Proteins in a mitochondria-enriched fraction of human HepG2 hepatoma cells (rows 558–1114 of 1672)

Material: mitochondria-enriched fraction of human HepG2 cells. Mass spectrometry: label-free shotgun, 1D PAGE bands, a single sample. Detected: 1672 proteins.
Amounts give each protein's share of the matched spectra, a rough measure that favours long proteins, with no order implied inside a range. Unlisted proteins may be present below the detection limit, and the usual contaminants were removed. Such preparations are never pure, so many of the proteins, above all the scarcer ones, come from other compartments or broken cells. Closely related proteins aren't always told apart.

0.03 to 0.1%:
ABCB10: usual location: mitochondrion
ABCC4: usual location: basolateral cell membrane and apical cell membrane
ACACA: usual location: cytoplasm and cytosol
ACADS: usual location: mitochondrion
ACAT2: usual location: cytoplasm and cytosol
ACOT2: usual location: mitochondrion
ACSF3: usual location: mitochondrion
ACTR1A: usual location: cytoplasm and cytoskeleton
ANKHD1: usual location: cytoplasm
ANXA7
ARFGAP2: usual location: cytoplasm and Golgi
ATP2C1: usual location: Golgi
ATP5PB: usual location: mitochondrion
ATP6V0A2: usual location: cell membrane and endosome membrane
BPNT2: usual location: Golgi
CALU: usual location: endoplasmic reticulum and Golgi
CDK5RAP3: usual location: endoplasmic reticulum and cytoplasm
CLIP1: usual location: cytoplasm and cytoskeleton
CLPTM1: usual location: membrane
CLYBL: usual location: mitochondrion
COG3: usual location: Golgi
COL14A1: usual location: secreted and extracellular space
COPG2: usual location: cytoplasm and cytosol
CPNE3: usual location: nucleus and cytoplasm
CTTN: usual location: cytoplasm and cytoskeleton
CYFIP1: usual location: cytoplasm and perinuclear region
DCTN1: usual location: cytoplasm and cytoskeleton
DDX28: usual location: nucleus and mitochondrion
DNAJA1: usual location: membrane and cytoplasm
DNM1L: usual location: cytoplasm and cytosol
DSG2: usual location: cell membrane and cell junction
EIF3B: usual location: cytoplasm and stress granule
EIF4A1: usual location: cytoplasm and perinuclear region
ELAC2: usual location: mitochondrion and nucleus
EPPK1: usual location: cytoplasm and cytoskeleton
ESYT2: usual location: cell membrane and endoplasmic reticulum
FARSB: usual location: cytoplasm
FDFT1: usual location: endoplasmic reticulum
FDXR: usual location: mitochondrion
FGFR4: usual location: cell membrane and endosome
FKBP2: usual location: endoplasmic reticulum
FTL: usual location: cytoplasmic vesicle and autophagosome
FUS: usual location: nucleus
GALNT1: usual location: Golgi and secreted
GCC2: usual location: cytoplasm and Golgi
GFAP: usual location: cytoplasm
GLUD1: usual location: mitochondrion and endoplasmic reticulum
GNB2: usual location: cytoplasm and perinuclear region
GOT1: usual location: cytoplasm
GPC3: usual location: cell membrane
HM13: usual location: endoplasmic reticulum and membrane
HNRNPR: usual location: nucleus and microsome
HS2ST1: usual location: Golgi
HSPA4: usual location: cytoplasm
IFI30: usual location: secreted and lysosome
INSR: usual location: cell membrane and late endosome
IST1: usual location: cytoplasmic vesicle and cytoplasm
KIF21A: usual location: cytoplasm and cytoskeleton
LDLR: usual location: cell membrane and membrane
LRRC1: usual location: cytoplasm and membrane
LSS: usual location: endoplasmic reticulum
MAN1B1: usual location: endoplasmic reticulum
MANBA: usual location: lysosome
MARCHF5: usual location: mitochondrion and endoplasmic reticulum
MAVS: usual location: mitochondrion and peroxisome
MCL1: usual location: membrane and cytoplasm
ME2: usual location: mitochondrion
MGRN1: usual location: early endosome and cytoplasm
MOV10: usual location: cytoplasm and p-body
MRPL15: usual location: mitochondrion
MRPL37: usual location: mitochondrion
MRPL4: usual location: mitochondrion
MRPS22: usual location: mitochondrion
MT-CO2: usual location: mitochondrion
MTHFD2: usual location: mitochondrion
MYH14
MYO19: usual location: mitochondrion and cytoplasm
MYORG: usual location: nucleus and endoplasmic reticulum
NAALAD2: usual location: cell membrane
NDUFA5: usual location: mitochondrion
NDUFA8: usual location: mitochondrion
NECTIN2: usual location: cell membrane
NEU1: usual location: lysosome and cell membrane
NGEF: usual location: cytoplasm and membrane
NRP1: usual location: secreted and mitochondrion
NUCB1: usual location: Golgi and cytoplasm
OCLN: usual location: cell membrane and cell junction
PCCA: usual location: mitochondrion
PDHB: usual location: mitochondrion
PDZD8: usual location: endoplasmic reticulum
PI4K2A: usual location: Golgi and membrane raft
PIEZO1: usual location: endoplasmic reticulum and cell membrane
PITRM1: usual location: mitochondrion
PLIN3: usual location: lipid droplet and endosome membrane
PLIN4: usual location: cell membrane and cytoplasm
PLSCR1: usual location: cell membrane and nucleus
PNPLA6: usual location: endoplasmic reticulum
PPA2: usual location: mitochondrion
PRDX6: usual location: cytoplasm and lysosome
PRPSAP1
PSMA2: usual location: cytoplasm and nucleus
PTCD1: usual location: mitochondrion
PTPRA: usual location: cell membrane and cell junction
PTPRG: usual location: membrane
PYCR2: usual location: cytoplasm and mitochondrion
QPRT
QSOX2: usual location: membrane and secreted
RABL3
RACK1: usual location: cell membrane and cytoplasm
RCN2: usual location: endoplasmic reticulum
RDX: usual location: cell membrane and cytoplasm
RNF13: usual location: endoplasmic reticulum and late endosome membrane
ROBO1: usual location: cell membrane and cell projection
RPL9: usual location: cytoplasm
RPS5: usual location: cytoplasm and nucleus
RRM1: usual location: cytoplasm
RTRAF: usual location: nucleus and cytoplasm
SAMM50: usual location: mitochondrion and cytoplasm
SEC31A: usual location: cytoplasm and cytoplasmic vesicle
SFXN1: usual location: mitochondrion
SKIC2: usual location: nucleus and cytoplasm
SLC12A6: usual location: cell membrane and basolateral cell membrane
SLC25A15: usual location: mitochondrion
SLC25A6: usual location: mitochondrion and membrane
SLC4A2: usual location: apical cell membrane and basolateral cell membrane
SMG1: usual location: nucleus and cytoplasm
SPTBN2: usual location: cytoplasm and cytoskeleton
SRP14: usual location: cytoplasm
TACO1: usual location: mitochondrion
TBRG4: usual location: mitochondrion
TCIRG1: usual location: membrane
TIMM50: usual location: mitochondrion and nucleus
TJP1: usual location: cell membrane and cell junction
TMED10: usual location: endoplasmic reticulum and Golgi
TOR1AIP2: usual location: endoplasmic reticulum and nucleus
TRIM25: usual location: cytoplasm and stress granule
VAC14: usual location: endosome membrane and microsome membrane
VAT1: usual location: cytoplasm and mitochondrion
VPS18: usual location: late endosome membrane and lysosome
VPS39: usual location: cytoplasm and lysosome
YWHAB: usual location: cytoplasm and melanosome
YWHAQ: usual location: cytoplasm

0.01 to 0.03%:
A1CF: usual location: nucleus and endoplasmic reticulum
ABCB7: usual location: mitochondrion
ABCB8: usual location: mitochondrion
ABCC10: usual location: cell membrane and basolateral cell membrane
ABCC5: usual location: basolateral cell membrane and Golgi
ABCE1: usual location: cytoplasm and mitochondrion
ABHD12: usual location: endoplasmic reticulum
ACSL1: usual location: mitochondrion and peroxisome
ADAM10: usual location: cell membrane and Golgi
ADCY6: usual location: cell membrane and cell projection
ADD3: usual location: cytoplasm and cytoskeleton
AGO2: usual location: cytoplasm and p-body
AGPAT1: usual location: endoplasmic reticulum
AKAP1: usual location: mitochondrion
ALDH1A1: usual location: cytoplasm and cytosol
ALDH3A2: usual location: microsome membrane and endoplasmic reticulum
ALG2: usual location: endoplasmic reticulum
ANKLE2: usual location: endoplasmic reticulum
ANO6: usual location: cell membrane
AP1G1: usual location: Golgi and cytoplasmic vesicle
AP2A1: usual location: cell membrane and membrane
AP3M1: usual location: Golgi and cytoplasmic vesicle membrane
APEH: usual location: cytoplasm
APEX1: usual location: nucleus and nucleolus
APOOL: usual location: mitochondrion
APP: usual location: cell membrane and membrane
ARF3/ARF1: usual location: Golgi and cytoplasm
ARHGAP1: usual location: cytoplasm
ARPC2: usual location: cytoplasm and cytoskeleton
ARPC3: usual location: cytoplasm and cytoskeleton
ASCC2: usual location: nucleus
ATAD3A: usual location: mitochondrion
ATL2: usual location: endoplasmic reticulum
ATP11A: usual location: cell membrane and early endosome
ATP1B1: usual location: cell membrane and apical cell membrane
ATP1B3: usual location: apical cell membrane and basolateral cell membrane
ATP6V1C1: usual location: cytoplasmic vesicle and secretory vesicle
ATP6V1E1: usual location: apical cell membrane and cytoplasmic vesicle
ATP9A: usual location: early endosome membrane and recycling endosome membrane
ATRN: usual location: cell membrane and secreted
ATXN2L: usual location: membrane and cytoplasm
AUP1: usual location: endoplasmic reticulum and lipid droplet
B4GAT1: usual location: Golgi
BAG6: usual location: cytoplasm and cytosol
BCAT2: usual location: mitochondrion
BCS1L: usual location: mitochondrion
BPHL: usual location: mitochondrion
BTF3: usual location: cytoplasm and nucleus
BZW2: usual location: cytoplasm
C2orf72
C4A: usual location: secreted and synapse
CALR: usual location: endoplasmic reticulum and cytoplasm
CAP1: usual location: cell membrane
CAPN2: usual location: cytoplasm and cell membrane
CAPN5
CAPNS1: usual location: cytoplasm and cell membrane
CBS: usual location: cytoplasm and nucleus
CCAR2: usual location: nucleus and cytoplasm
CCDC47: usual location: endoplasmic reticulum and rough endoplasmic reticulum membrane
CCT3: usual location: cytoplasm
CCT5: usual location: cytoplasm and cytoskeleton
CCT8: usual location: cytoplasm and cytoskeleton
CD81: usual location: cell membrane and basolateral cell membrane
CDKAL1: usual location: endoplasmic reticulum
CEACAM1: usual location: cell membrane and lateral cell membrane
CERS2: usual location: endoplasmic reticulum
CHID1: usual location: secreted and lysosome
CHST13: usual location: Golgi
CLCN7: usual location: lysosome
CLPB: usual location: mitochondrion
CLPTM1L: usual location: endoplasmic reticulum
COG1: usual location: Golgi
COG5: usual location: cytoplasm and cytosol
COPZ1: usual location: cytoplasm and Golgi
CORO1B: usual location: cytoplasm and cytoskeleton
CORO1C: usual location: cell membrane and cell projection
COX11: usual location: mitochondrion
CROT: usual location: peroxisome
CRYZ: usual location: cytoplasm
CSDE1: usual location: cytoplasm and stress granule
CSNK2A1: usual location: nucleus
CSPG4: usual location: cell membrane and apical cell membrane
CUL3: usual location: nucleus and Golgi
CUX1: usual location: nucleus
CYP51A1: usual location: endoplasmic reticulum and microsome membrane
CYRIB: usual location: membrane and mitochondrion
DAGLB: usual location: cell membrane
DCXR: usual location: membrane
DDX17: usual location: nucleus and nucleolus
DDX42: usual location: cytoplasm and nucleus
DDX6: usual location: cytoplasm and p-body
DHRS7: usual location: endoplasmic reticulum
DHX15: usual location: nucleus and nucleolus
DHX36: usual location: nucleus and cytoplasm
DIP2B: usual location: cell projection and dendrite
DLG1: usual location: cell membrane and basolateral cell membrane
DNAJC16: usual location: endoplasmic reticulum
DNAJC3: usual location: endoplasmic reticulum
DOCK7: usual location: cell projection and axon
DPM1: usual location: endoplasmic reticulum
DPYSL2: usual location: cytoplasm and cytosol
DUSP9: usual location: cytoplasm
DYNC1I2: usual location: cytoplasm and cytoskeleton
ECHDC1: usual location: cytoplasm and cytosol
ECHDC3: usual location: mitochondrion
EDC4: usual location: cytoplasm and p-body
EEF1A2: usual location: endoplasmic reticulum
EFR3A: usual location: cell membrane and cytoplasm
EIF2AK3: usual location: endoplasmic reticulum
EIF3CL/EIF3C: usual location: cytoplasm
EIF3D: usual location: cytoplasm
EIF3E: usual location: cytoplasm and nucleus
EIF3M: usual location: cytoplasm
EIF4B
EMC2: usual location: endoplasmic reticulum
ENPP4: usual location: cell membrane
ENTPD5: usual location: endoplasmic reticulum and secreted
EPHB4: usual location: cell membrane
EPS8L2: usual location: cytoplasm and cell projection
ERAL1: usual location: mitochondrion
ERAP1: usual location: endoplasmic reticulum
ERGIC2: usual location: endoplasmic reticulum and Golgi
ERLIN1: usual location: endoplasmic reticulum
ERMP1: usual location: endoplasmic reticulum
EXD2: usual location: mitochondrion and nucleus
EXOC2: usual location: midbody and midbody ring
EXOC4: usual location: midbody and midbody ring
EXOC6: usual location: cytoplasm and perinuclear region
FAHD1: usual location: mitochondrion and cytoplasm
FAHD2B/FAHD2A: usual location: mitochondrion
FAM20A: usual location: secreted and Golgi
FAM234A: usual location: membrane
FASTKD1: usual location: mitochondrion
FERMT2: usual location: cytoplasm and cell cortex
FLII: usual location: nucleus and cytoplasm
FMNL2: usual location: cytoplasm
FMR1: usual location: cytoplasm and cytoplasmic ribonucleoprotein granule
FNDC3A: usual location: Golgi
FTH1: usual location: cytoplasm and lysosome
FXR1: usual location: cytoplasm and cytoplasmic ribonucleoprotein granule
GAK: usual location: cytoplasm and perinuclear region
GALNT3: usual location: Golgi
GCAT: usual location: mitochondrion and nucleus
GCDH: usual location: mitochondrion
GGCX: usual location: endoplasmic reticulum
GHDC: usual location: endoplasmic reticulum and nucleus
GIGYF2
GLMP: usual location: lysosome
GMDS
GNA13: usual location: cell membrane and melanosome
GNAI2: usual location: cytoplasm and cytoskeleton
GNAQ: usual location: cell membrane and Golgi
GOLT1B: usual location: Golgi
GPAM: usual location: mitochondrion
GTPBP1: usual location: cytoplasm
GTPBP10: usual location: nucleus and nucleolus
HDHD5
HECTD4: usual location: membrane
HIBCH: usual location: mitochondrion
HK2: usual location: mitochondrion and cytoplasm
HMOX2: usual location: microsome membrane and endoplasmic reticulum
HNRNPA2B1: usual location: nucleus and nucleoplasm
HNRNPA3: usual location: nucleus
HNRNPUL1: usual location: nucleus
HSD11B2: usual location: microsome and endoplasmic reticulum
HSD17B7: usual location: endoplasmic reticulum
HSDL1: usual location: mitochondrion
HSP90AA1: usual location: nucleus and cytoplasm
HSPA1A/HSPA1B: usual location: cytoplasm and nucleus
HTT: usual location: cytoplasm and nucleus
HUWE1: usual location: cytoplasm and nucleus
IDE: usual location: cytoplasm and cytosol
ILF2: usual location: nucleus and nucleolus
INPP5A: usual location: cell membrane and cell projection
IPO4: usual location: cytoplasm and nucleus
IPO7: usual location: cytoplasm and nucleus
IPO9: usual location: cytoplasm and nucleus
ITPR1: usual location: endoplasmic reticulum and cytoplasmic vesicle
KARS1: usual location: cytoplasm and cytosol
KIAA0319L: usual location: cytoplasmic granule membrane and Golgi
KIAA2013: usual location: membrane
KIF13B: usual location: cytoplasm and cytoskeleton
KIF5B: usual location: cytoplasm and cytoskeleton
KRT19
KYAT3
LARP1: usual location: cytoplasm and cytoplasmic granule
LARP4B: usual location: cytoplasm and cytosol
LARS1: usual location: cytoplasm
LARS2: usual location: mitochondrion
LGR4: usual location: cell membrane
LMAN2L: usual location: endoplasmic reticulum and Golgi
LONP2: usual location: peroxisome
LPGAT1: usual location: endoplasmic reticulum
LRP5: usual location: membrane and endoplasmic reticulum
LRRC8A: usual location: cell membrane and lysosome
LUC7L3: usual location: nucleus
MAG: usual location: cell membrane and membrane raft
MAN1A2: usual location: Golgi
MANF: usual location: secreted and endoplasmic reticulum
MAOA: usual location: mitochondrion
MAOB: usual location: mitochondrion
MAP4K4: usual location: cytoplasm
MAPRE1: usual location: cytoplasm and cytoskeleton
MATR3: usual location: nucleus
MCAT: usual location: mitochondrion
MCU: usual location: mitochondrion
MEST: usual location: endoplasmic reticulum
MFN1: usual location: mitochondrion and cytoplasm
MFN2: usual location: mitochondrion
MGAT4B: usual location: Golgi
MICU1: usual location: mitochondrion
MICU2: usual location: mitochondrion
MIPEP: usual location: mitochondrion
MMP14: usual location: cell membrane and melanosome
MMS19: usual location: nucleus and cytoplasm
MOCS1
MPST: usual location: cytoplasm and mitochondrion
MRPL1: usual location: mitochondrion
MRPL19: usual location: mitochondrion
MRPL21: usual location: mitochondrion
MRPL23: usual location: mitochondrion
MRPL39: usual location: mitochondrion
MRPL41: usual location: mitochondrion
MRPL44: usual location: mitochondrion
MRPS25: usual location: mitochondrion
MRPS28: usual location: mitochondrion
MRPS30: usual location: mitochondrion
MRPS31: usual location: mitochondrion
MRPS34: usual location: mitochondrion
MRS2: usual location: mitochondrion
MSH2: usual location: nucleus and chromosome
MSN: usual location: cell membrane and cytoplasm
MTAP: usual location: cytoplasm and nucleus
MTO1: usual location: mitochondrion
MYO1D: usual location: cytoplasm and perikaryon
MYRF: usual location: endoplasmic reticulum and nucleus
NAA25: usual location: cytoplasm
NADK2: usual location: mitochondrion
NAP1L1: usual location: nucleus and melanosome
NBEAL1
NCAPD2: usual location: nucleus and cytoplasm
NCEH1: usual location: cell membrane and microsome
NCKAP1: usual location: cell membrane and cell projection
NCLN: usual location: endoplasmic reticulum
NDRG2: usual location: cytoplasm and perinuclear region
NDST1: usual location: Golgi
NDUFA13: usual location: mitochondrion and nucleus
NDUFB7: usual location: mitochondrion
NEDD4: usual location: cytoplasm and nucleus
NF1: usual location: nucleus and nucleolus
NID1: usual location: secreted and extracellular space
NIPSNAP3A: usual location: cytoplasm and cytosol
NLN: usual location: mitochondrion and cytoplasm
NPLOC4: usual location: cytoplasm and cytosol
NSUN2: usual location: nucleus and nucleolus
NT5C: usual location: cytoplasm
NUCB2: usual location: Golgi and membrane
OAT: usual location: mitochondrion
OGDHL: usual location: mitochondrion
OLA1: usual location: cytoplasm and nucleus
OVCA2
OXSM: usual location: mitochondrion
P4HA1: usual location: endoplasmic reticulum
PA2G4: usual location: cytoplasm and nucleus
PABPC4: usual location: cytoplasm
PAICS
PALS1: usual location: Golgi and cell membrane
PARP1: usual location: chromosome and nucleus
PCCB: usual location: mitochondrion
PDE12: usual location: mitochondrion
PDPR: usual location: mitochondrion
PDSS2: usual location: mitochondrion
PDZK1: usual location: membrane and cell membrane
PEPD
PGD: usual location: cytoplasm
PIGG: usual location: endoplasmic reticulum
PIGU: usual location: endoplasmic reticulum
PLCB1: usual location: nucleus and cytoplasm
PLCB3: usual location: cytoplasm and membrane
PLXND1: usual location: cell membrane and cell projection
PNPLA4: usual location: mitochondrion
PPP1R12A: usual location: cytoplasm and cytoskeleton
PPP2R1A: usual location: cytoplasm and nucleus
PRCP: usual location: lysosome
PREB: usual location: endoplasmic reticulum and nucleus
PREP: usual location: cytoplasm
PRKCA: usual location: cytoplasm and cell membrane
PRORP: usual location: mitochondrion
PRRC2A: usual location: cytoplasm and nucleus
PSMA5: usual location: cytoplasm and nucleus
PSMC3: usual location: cytoplasm and nucleus
PSMC4: usual location: cytoplasm and nucleus
PSMD1
PSME1
PSME2
PTPRJ: usual location: cell membrane and cell projection
PUSL1
PYGB
QARS1: usual location: cytoplasm and cytosol
RAB21: usual location: endoplasmic reticulum and Golgi
RAB3B: usual location: cell membrane and Golgi
RAB3D: usual location: cell membrane
RANBP6: usual location: cytoplasm and nucleus
RAP2B: usual location: recycling endosome membrane
RARS1: usual location: cytoplasm and cytosol
RARS2: usual location: mitochondrion
RBFA: usual location: mitochondrion
RDH13: usual location: mitochondrion
RETREG3: usual location: endoplasmic reticulum
RHOT1: usual location: mitochondrion
RIDA: usual location: cytoplasm and nucleus
RMC1: usual location: lysosome and late endosome membrane
RMDN1: usual location: cytoplasm and cytoskeleton
RPS4X: usual location: cytoplasm and nucleus
RRBP1: usual location: endoplasmic reticulum
RSU1
SCFD2
SDHB: usual location: mitochondrion
SDR39U1
SEC11A: usual location: endoplasmic reticulum
SEC16A: usual location: endoplasmic reticulum and Golgi
SEC24B: usual location: cytoplasmic vesicle and copii-coated vesicle membrane
SEC24D: usual location: cytoplasmic vesicle and copii-coated vesicle membrane
SEL1L3: usual location: membrane
SERPINB1: usual location: secreted and cytoplasm
SF3B1: usual location: nucleus
SF3B2: usual location: nucleus
SF3B4: usual location: nucleus
SGSH: usual location: lysosome
SH3BP1: usual location: cell projection and cell junction
SKIC3: usual location: cytoplasm and nucleus
SKIC8: usual location: nucleus and cytoplasm
SLC12A4: usual location: cell membrane
SLC19A1: usual location: cell membrane and apical cell membrane
SLC1A3: usual location: cell membrane
SLC25A40: usual location: mitochondrion
SLC25A42: usual location: mitochondrion
SLC26A1: usual location: cell membrane and basolateral cell membrane
SLC27A3: usual location: mitochondrion
SLC29A1: usual location: basolateral cell membrane and apical cell membrane
SLC2A1: usual location: cell membrane and melanosome
SLC2A2: usual location: cell membrane
SLC38A10: usual location: membrane
SLC39A14: usual location: cell membrane and apical cell membrane
SLC4A7: usual location: basolateral cell membrane and apical cell membrane
SNRNP70: usual location: nucleus and nucleoplasm
SOAT1: usual location: endoplasmic reticulum
SOD1: usual location: cytoplasm and nucleus
SORL1: usual location: Golgi and endosome membrane
SORT1: usual location: Golgi and endosome membrane
SPG7: usual location: mitochondrion
SPNS1: usual location: lysosome and mitochondrion
SPR: usual location: cytoplasm
STIM1: usual location: cell membrane and endoplasmic reticulum
STX16: usual location: Golgi and cytoplasm
STX18: usual location: endoplasmic reticulum and Golgi
STX3: usual location: apical cell membrane and nucleus
STX5: usual location: endoplasmic reticulum and Golgi
STX6: usual location: Golgi and recycling endosome membrane
STX7: usual location: early endosome membrane
STX8: usual location: membrane
STXBP3: usual location: cytoplasm and cytosol
SUCLG1: usual location: mitochondrion
SUPT16H: usual location: nucleus and chromosome
SUPV3L1: usual location: nucleus and mitochondrion
TAGLN2
TFB1M: usual location: mitochondrion
TGFBI: usual location: secreted and extracellular space
THNSL1
TIMMDC1: usual location: mitochondrion
TJP2: usual location: cell junction and adherens junction
TMCO1: usual location: endoplasmic reticulum and Golgi
TMEM214: usual location: endoplasmic reticulum
TMEM43: usual location: endoplasmic reticulum and nucleus
TMEM87A: usual location: cell membrane and Golgi
TMTC3: usual location: membrane and endoplasmic reticulum
TMX2: usual location: endoplasmic reticulum and mitochondrion
TNFRSF10D: usual location: membrane
TNKS1BP1: usual location: nucleus and cytoplasm
TOLLIP: usual location: cytoplasm and endosome
TOM1: usual location: cytoplasm and endosome membrane
TPBG: usual location: cell membrane
TPI1: usual location: cytoplasm
TPP2: usual location: cytoplasm and nucleus
TRIM28: usual location: nucleus
TRMU: usual location: mitochondrion
TRNT1: usual location: mitochondrion and cytoplasm
TSFM: usual location: mitochondrion
TTC17: usual location: cytoplasm and cell membrane
TTC19: usual location: mitochondrion
TUBB4A: usual location: cytoplasm and cytoskeleton
TUBGCP2: usual location: cytoplasm and cytoskeleton
TUBGCP3: usual location: cytoplasm and cytoskeleton
TXNDC11: usual location: endoplasmic reticulum
U2AF2: usual location: nucleus
UBE2L3: usual location: nucleus and cytoplasm
UGDH
UQCRFS1: usual location: mitochondrion
USP5: usual location: cytoplasm and stress granule
VCL: usual location: cell membrane and cell junction
VDAC2: usual location: mitochondrion and membrane
VPS41: usual location: endosome membrane and late endosome membrane
VPS45: usual location: Golgi and endosome membrane
VPS51: usual location: Golgi and recycling endosome
VPS52: usual location: Golgi and endosome membrane
VPS53: usual location: Golgi and endosome membrane
VTI1B: usual location: early endosome membrane and late endosome membrane
XPO1: usual location: cytoplasm and nucleus
YBX1: usual location: cytoplasm and nucleus
YWHAG: usual location: cytoplasm and cytosol
YWHAH
ZC3HAV1: usual location: cytoplasm and nucleus
ZCCHC3: usual location: cytoplasm
ZMPSTE24: usual location: endoplasmic reticulum and nucleus
ZW10: usual location: cytoplasm and endoplasmic reticulum